== gdhB – NAD-specific glutamate dehydrogenase in Pseudomonas putida ==

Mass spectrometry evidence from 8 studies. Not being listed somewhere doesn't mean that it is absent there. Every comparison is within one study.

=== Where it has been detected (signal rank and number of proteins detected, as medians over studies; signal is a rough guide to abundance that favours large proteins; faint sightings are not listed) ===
- cultured cells; rank 180 of 2100 (8 studies, middle half 78 to 400)

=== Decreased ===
- p-coumarate added to D-alanine and L-malate vs D-alanine and L-malate alone — engineered Pseudomonas putida KT2440 strain grown in M9 minimal medium — 1.9-fold (n=3)
- isoprenol vs no isoprenol — Pseudomonas putida KT2440 strain HGL0500 cultured in M9 glucose medium — 1.6-fold (n=3)
- isoprenol vs no isoprenol — Pseudomonas putida KT2440 strain HGL0638 cultured in M9 glucose medium — 2.2-fold (n=3)